== Rhodotorula toruloides RHTO_03103 (Proteophosphoglycan ppg4) [M7X5K6] ==

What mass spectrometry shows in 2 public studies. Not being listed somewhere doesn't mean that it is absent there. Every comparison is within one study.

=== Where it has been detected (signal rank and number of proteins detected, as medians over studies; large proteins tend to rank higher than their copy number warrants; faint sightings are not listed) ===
- cultured cells | rank 1900 of 2800 (1 study)

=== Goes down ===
- Rhodotorula toruloides CBS 14 cells grown in batch bioreactor cultures under nitrogen limitation; xylose vs glucose as sole carbon source: 2× (n=3)
- Rhodotorula toruloides cells grown on xylose in batch bioreactors; 168 h late stationary phase vs 48 h exponential phase: quantified only in Reference 48 h (n=3)